# SAGA complex subunit SPT20 (SPT20), Saccharomyces cerevisiae

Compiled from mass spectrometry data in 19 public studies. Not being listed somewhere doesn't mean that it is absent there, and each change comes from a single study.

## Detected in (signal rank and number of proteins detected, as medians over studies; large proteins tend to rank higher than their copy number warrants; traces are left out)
cultured cells | no. 2300 of 4100 (10 studies, middle half 1900 to 2700)

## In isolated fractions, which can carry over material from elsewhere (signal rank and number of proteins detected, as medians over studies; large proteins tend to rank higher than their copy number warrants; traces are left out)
cultured cells, chromatin | no. 720 of 4600 (1 study)
cultured cells, nucleus | no. 830 of 3400 (1 study)
cultured cells, soluble fraction | no. 790 of 2700 (1 study)

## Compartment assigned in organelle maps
nucleus | yeast cells

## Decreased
Zeocin vs untreated, in wild-type cells [chromatin fraction of alpha-factor G1-arrested Saccharomyces cerevisiae cells]: 1.8x (n=3)

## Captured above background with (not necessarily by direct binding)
Hsf1 pull-down vs negative control, both after heat shock [immunoprecipitates from Saccharomyces cerevisiae cells]: quantified only in Hsf1 heat shock (n=3)
Prp43-TAP pull-down vs untagged control pull-down [TAP pull-downs from Saccharomyces cerevisiae BY4741 cells grown in YPD]: 4.5x (n=4)
EWS::FLI1-expressing cells vs empty plasmid cells, anti-EWSR1 pull-down [anti-EWSR1 immunoprecipitates from Saccharomyces cerevisiae cells]: 2.1x (n=3)

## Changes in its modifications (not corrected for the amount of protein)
S433 phosphorylation (P50875): nitrogen starvation vs exponential growth, wild type [Saccharomyces cerevisiae wild-type cells grown in synthetic dextrose complete medium]: 2x higher (n=6)
S434 phosphorylation (P50875): nitrogen starvation vs exponential growth, wild type [Saccharomyces cerevisiae wild-type cells grown in synthetic dextrose complete medium]: 2.8x higher (n=6)
S438 phosphorylation (P50875): nitrogen starvation vs exponential growth, wild type [Saccharomyces cerevisiae wild-type cells grown in synthetic dextrose complete medium]: 1.7x higher (n=6)
S593 phosphorylation (P50875): nitrogen starvation vs exponential growth, wild type [Saccharomyces cerevisiae wild-type cells grown in synthetic dextrose complete medium]: 2.5x higher (n=6)
S593 and/or S599 phosphorylation (P50875): starvation vs exponential growth [Saccharomyces cerevisiae BY4741 cells]: 3.4x higher (n=2)
T516 phosphorylation (P50875): rapamycin for 1 h vs untreated, in npr1 deletion cells [Saccharomyces cerevisiae cells grown in synthetic dextrose complete medium]: 1.7x higher (n=3)